# Chaetomium thermophilum CTHT_0009640 – 60S ribosomal protein L6

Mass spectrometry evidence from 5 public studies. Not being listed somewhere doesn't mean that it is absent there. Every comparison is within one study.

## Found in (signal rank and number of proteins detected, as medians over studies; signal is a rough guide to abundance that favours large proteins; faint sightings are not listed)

* cultured cells — #110 of 5000 (1 study)
* mycelium — #440 of 3700 (1 study)

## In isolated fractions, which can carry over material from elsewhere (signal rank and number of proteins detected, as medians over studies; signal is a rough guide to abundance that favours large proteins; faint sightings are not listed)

* cultured cells, high-molecular-weight SEC fractions — #75 of 3000 (1 study)

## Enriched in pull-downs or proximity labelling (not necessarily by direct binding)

* Naa15 pull-down vs untagged wild-type control [IgG-Sepharose TAP pull-outs from mycelium of Chaetomium thermophilum]: 2.2-fold (n=3)
* SND3-TwinStrep/CCDC47-FLAG pull-down vs wild-type control pull-down, both in the ribosome-pellet fraction [ribosome-pellet fraction of anti-FLAG pull-downs from Chaetomium thermophilum membranes]: 2.1-fold (n=4)